**Elongation factor Ts, mitochondrial (EFTS) in Oryza sativa [Q6ZJS7]**

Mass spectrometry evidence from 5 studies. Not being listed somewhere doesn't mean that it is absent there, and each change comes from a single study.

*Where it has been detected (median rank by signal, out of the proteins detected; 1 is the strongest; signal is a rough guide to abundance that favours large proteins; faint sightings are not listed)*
- cultured cells  #470 of 1900 (1 study)
- leaf  #1600 of 7500 (3 studies, 1300 to 2200)
- seedling  #1400 of 4200 (1 study)
- seed  #1800 of 6000 (1 study)